# Protein composition of efferent (post-nodal) mesenteric lymph in healthy mice [1-175 of 350]

Efferent lymph leaves the mesenteric lymph nodes after fluid from the intestine has passed through them. It was collected by cannulation of lymphatic vessels downstream of the nodes in untreated mice, which served as controls in a study of dextran sulfate sodium (DSS) colitis.

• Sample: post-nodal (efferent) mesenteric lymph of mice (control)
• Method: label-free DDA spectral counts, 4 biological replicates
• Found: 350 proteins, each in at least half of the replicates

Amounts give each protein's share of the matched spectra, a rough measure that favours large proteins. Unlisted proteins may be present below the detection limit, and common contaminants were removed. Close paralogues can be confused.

| gene | description | amount (ppm) |
| --- | --- | --- |
| Alb | Serum albumin | 250000 |
| Tf | Serotransferrin | 83000 |
| C3 | Complement C3 | 46000 |
| Pzp | Pregnancy zone protein | 46000 |
| Mug1 | Murinoglobulin-1 | 35000 |
| Serpina1d | Alpha-1-antitrypsin 1-4 | 30000 |
| Serpina3k | Serine protease inhibitor A3K | 28000 |
| Hpx | Hemopexin | 26000 |
| Gc | Vitamin D-binding protein | 19000 |
| Apoa1 | Apolipoprotein A-I | 18000 |
| Ahsg | Alpha-2-HS-glycoprotein | 18000 |
| Ces1c | Carboxylesterase 1C | 18000 |
| Plg | Plasminogen | 16000 |
| Kng1 | Bradykinin | 15000 |
| Cp | Ceruloplasmin | 14000 |
| Serpina1b | Serpina1a protein | 12000 |
| Serpinc1 | Antithrombin-III | 11000 |
| Ttr | Transthyretin | 8800 |
| F2 | Prothrombin | 7700 |
| Ighm | Immunoglobulin heavy constant mu | 7500 |
| Afm | Afamin | 6900 |
| Serpina1a | Alpha-1-antitrypsin 1-1 | 6900 |
| A1bg | Alpha-1B-glycoprotein | 6800 |
| C4b | Complement C4-B | 6600 |
| C5 | Complement C5 | 6200 |
| Q9D8L4 | Ig-like domain-containing protein | 5600 |
| Apoh | Beta-2-glycoprotein 1 | 5600 |
| Fn1 | Fibronectin | 5300 |
| Apoe | Apolipoprotein E | 4600 |
| Serpinf2 | Alpha-2-antiplasmin | 4600 |
| Cfi | Complement factor I | 4600 |
| P03987 | Ig gamma-3 chain C region | 4500 |
| Fetub | Uncharacterized protein | 4300 |
| Actg1 | Actin, cytoplasmic 2 | 4300 |
| Orm1 | Alpha-1-acid glycoprotein | 4100 |
| Serpina1e | Alpha-1-antitrypsin 1-5 | 3800 |
| Clu | Clusterin | 3700 |
| Vtn | Vitronectin | 3600 |
| Serpina6 | Corticosteroid-binding globulin | 3500 |
| Hrg | Histidine-rich glycoprotein | 3100 |
| Itih2 | Inter-alpha-trypsin inhibitor heavy chain H2 | 3000 |
| Apob | Apolipoprotein B-100 | 3000 |
| Cpn2 | Carboxypeptidase N subunit 2 | 2700 |
| Fgb | Fibrinogen beta chain | 2700 |
| Gpld1 | Phosphatidylinositol-glycan-specific phospholipase D | 2700 |
| Apoc3 | Apolipoprotein C-III | 2700 |
| Serping1 | Plasma protease C1 inhibitor | 2600 |
| Mup1 | Major urinary protein 1 | 2600 |
| Cfd | Complement factor D | 2600 |
| Fga | Fibrinogen alpha chain | 2400 |
| Aldoa | Fructose-bisphosphate aldolase | 2400 |
| Hba-a1 | Alpha globin 1 | 2400 |
| Klkb1 | Plasma kallikrein | 2300 |
| Itih3 | Inter-alpha-trypsin inhibitor heavy chain H3 | 2300 |
| Iglv2 | LOC207685 protein | 2300 |
| C8b | Complement component C8 beta chain | 2300 |
| Ambp | Protein AMBP | 2200 |
| Il1rap | Interleukin-1 receptor accessory protein | 2200 |
| Gsn | Gelsolin | 2100 |
| Jchain | Immunoglobulin J chain | 2100 |
| Amy2a5 | Pancreatic alpha-amylase 2a5 | 1900 |
| Ca3 | Carbonic anhydrase 3 | 1800 |
| Serpind1 | Heparin cofactor 2 | 1800 |
| Azgp1 | Zinc-alpha-2-glycoprotein | 1800 |
| Lifr | Leukemia inhibitory factor receptor | 1700 |
| C8a | Complement component C8 alpha chain | 1700 |
| Rbp4 | Retinol-binding protein 4 | 1700 |
| Qsox1 | Sulfhydryl oxidase 1 | 1600 |
| F12 | Coagulation factor XII | 1600 |
| H2-Q10 | H-2 class I histocompatibility antigen, Q10 alpha chain | 1600 |
| Lum | Lumican | 1600 |
| P4hb | Protein disulfide-isomerase | 1500 |
| Gpx3 | Glutathione peroxidase 3 | 1400 |
| Iglc2 | Ig lambda-2 chain C region | 1400 |
| Serpina3n | Serine protease inhibitor A3N | 1400 |
| Igkv8-30 | ENSMUSG00000076577 protein | 1400 |
| Fgg | Fibrinogen gamma chain | 1300 |
| C7 | Complement component C7 | 1300 |
| Apoa2 | Apolipoprotein A-II | 1300 |
| Adipoq | Adiponectin | 1300 |
| Hgfac | Hepatocyte growth factor activator serine protease | 1300 |
| Pon1 | Serum paraoxonase/arylesterase 1 | 1200 |
| Kng2 | Kininogen 2 | 1200 |
| Gapdh | Glyceraldehyde-3-phosphate dehydrogenase | 1200 |
| F10 | Coagulation factor X | 1200 |
| Cfp | Properdin | 1200 |
| Cpn1 | Carboxypeptidase N catalytic chain | 1100 |
| Igkv6-13 | Immunoglobulin kappa variable 6-13 | 1100 |
| Lrg1 | Leucine-rich HEV glycoprotein | 1100 |
| B2m | Beta-2-microglobulin | 1100 |
| Igfals | Insulin-like growth factor-binding protein complex acid labile subunit | 1000 |
| C9 | Complement component C9 | 1000 |
| Ces2e | Pyrethroid hydrolase Ces2e | 980 |
| C8g | Complement component C8 gamma chain | 930 |
| Mttp | Microsomal triglyceride transfer protein large subunit | 930 |
| Tpi1 | Triosephosphate isomerase | 870 |
| Ces2c | Acylcarnitine hydrolase | 840 |
| Agt | Angiotensin 1-10 | 820 |
| scFv | ScFv B8E5 protein | 820 |
| Cd5l | CD5 antigen-like | 800 |
| F13b | Coagulation factor XIII B chain | 780 |
| Eno3 | Beta-enolase | 770 |
| Cpb2 | Carboxypeptidase B2 | 770 |
| Selenop | Selenoprotein P | 740 |
| Serpinf1 | Pigment epithelium-derived factor | 710 |
| P01654 | Ig kappa chain V-III region PC 2880/PC 1229 | 690 |
| Heph | Hephaestin | 690 |
| Serpina3m | Serine protease inhibitor A3M | 690 |
| Ighv1-82 | Immunoglobulin heavy variable 1-82 | 670 |
| Apoc1 | Apolipoprotein C-I | 660 |
| Pglyrp2 | N-acetylmuramoyl-L-alanine amidase | 660 |
| Ighv1-69 | Immunoglobulin heavy variable 1-69 | 640 |
| Ighv1-76 | Immunoglobulin heavy variable 1-76 | 640 |
| C4bpa | C4b-binding protein | 620 |
| Ighv9-3 | Immunoglobulin heavy variable V9-3 | 610 |
| Efemp1 | EGF-containing fibulin-like extracellular matrix protein 1 | 580 |
| Hp | Haptoglobin | 580 |
| Igkv17-127 | Immunoglobulin kappa variable 17-127 | 580 |
| Ighv1-18 | Immunoglobulin heavy variable V1-18 | 580 |
| C6 | Complement component C6 | 580 |
| Apom | Apolipoprotein M | 560 |
| Igkv19-93 | Immunoglobulin kappa chain variable 19-93 | 560 |
| Igh-VJ558 | Igh protein | 550 |
| Igkv6-17 | Immunoglobulin kappa variable 6-17 | 540 |
| VH186.2-D-J-C | VH186.2-D-J-C mu protein | 530 |
| F13a1 | Coagulation factor XIII A chain | 530 |
| Igkv6-15 | Immunoglobulin kappa variable 6-15 | 530 |
| A2MY50 | Anti-acid phosphatase variable light chain 11 | 510 |
| Mgam | Maltase-glucoamylase | 510 |
| Mup3 | Major urinary protein 3 | 510 |
| Igkv5-43 | Immunoglobulin kappa chain variable 5-43 | 510 |
| Hspa8 | Heat shock cognate 71 kDa protein | 500 |
| Serpina10 | Protein Z-dependent protease inhibitor | 500 |
| Ctrb1 | Chymotrypsinogen B | 500 |
| Ldha | L-lactate dehydrogenase A chain | 480 |
| Csf1r | Macrophage colony-stimulating factor 1 receptor | 470 |
| Ighv1-11 | Immunoglobulin heavy variable V1-11 | 450 |
| Crp | C-reactive protein | 450 |
| Cst3 | Cystatin-C | 450 |
| Cfh | Complement factor H | 450 |
| Tmsb4x | Thymosin beta-4 | 430 |
| Nucb1 | Nucleobindin-1 | 430 |
| Itih1 | Inter-alpha-trypsin inhibitor heavy chain H1 | 430 |
| Mdh1 | Malate dehydrogenase, cytoplasmic | 420 |
| Ecm1 | Extracellular matrix protein 1 | 420 |
| Pkm | Pyruvate kinase PKM | 420 |
| Ctsb | Cathepsin B | 400 |
| Mbl1 | Mannose-binding protein A | 400 |
| Ces1b | Carboxylic ester hydrolase | 400 |
| Ighv10-3 | Immunoglobulin heavy variable V10-3 | 400 |
| Pgk1 | Phosphoglycerate kinase 1 | 400 |
| Cfhr2 | BC026782 protein | 400 |
| AI182371 | Expressed sequence AI182371 | 390 |
| Lcat | Phosphatidylcholine-sterol acyltransferase | 370 |
| C1s1 | Complement C1s-1 subcomponent | 370 |
| Ighg | Ighg protein | 370 |
| Igkv5-39 | Immunoglobulin kappa variable 5-39 | 370 |
| Cela2a | Chymotrypsin-like elastase family member 2A | 370 |
| Tcn2 | Transcobalamin-2 | 370 |
| Fabp4 | Fatty acid-binding protein, adipocyte | 350 |
| Masp2 | Mannan-binding lectin serine protease 2 | 350 |
| Sod1 | Superoxide dismutase [Cu-Zn] | 340 |
| Proc | Vitamin K-dependent protein C | 340 |
| Igkv9-124 | Immunoglobulin kappa chain variable 9-124 | 340 |
| Saa4 | Serum amyloid A-4 protein | 320 |
| Apcs | Serum amyloid P-component | 320 |
| Igkv4-91 | Immunoglobulin kappa chain variable 4-91 | 320 |
| Lgals1 | Galectin-1 | 320 |
| Actb | Uncharacterized protein | 320 |
| Pigr | Polymeric immunoglobulin receptor | 320 |
| Mbl2 | Mannose-binding protein C | 320 |
| C1qc | Complement C1q subcomponent subunit C | 290 |
| Mylk | Myosin light chain kinase, smooth muscle | 270 |
| A2NU19 | VH coding region | 270 |
| Calm1/Calm2/Calm3 | Calmodulin-1 | 270 |

Plasma-derived proteins dominate. These include serum albumin, serotransferrin, complement C3 and C5, serine protease inhibitors, apolipoproteins A-I and E, and coagulation and fibrinolysis proteins such as prothrombin and plasminogen. Immunoglobulin chains and beta-2-microglobulin are also present.